ATP-dependent 6-phosphofructokinase (LOC100796614), Glycine max

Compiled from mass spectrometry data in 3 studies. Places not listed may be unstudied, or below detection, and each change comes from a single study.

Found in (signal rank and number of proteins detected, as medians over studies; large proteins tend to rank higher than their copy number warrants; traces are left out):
leaf  #2800 of 7200 (1 study)
seed  #2400 of 3500 (1 study)

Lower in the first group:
flooding (2 days) vs non-flooded, in wild type [roots including hypocotyl of 4-day-old soybean seedlings, cultivar Enrei]: quantified only in WT control (n=3)
flooding (2 days) vs non-flooded, in mutant line [roots including hypocotyl of 4-day-old soybean seedlings, flooding-tolerant mutant line]: quantified only in Mutant control (n=3)